I79_026192, Vesicle-fusing ATPase in Cricetulus griseus [G3IQ91]

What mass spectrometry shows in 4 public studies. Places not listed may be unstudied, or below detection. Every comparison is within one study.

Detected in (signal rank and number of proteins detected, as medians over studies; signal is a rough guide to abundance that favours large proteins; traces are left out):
  CHO-K1 cells	#1700 of 4400 (3 studies, 270 to 2600)
  CHO-K1GS cells	#2500 of 4700 (1 study)

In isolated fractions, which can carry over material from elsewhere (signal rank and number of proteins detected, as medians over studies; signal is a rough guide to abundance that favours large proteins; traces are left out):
  CHO cells, subcellular fractions pooled	#610 of 4600 (1 study)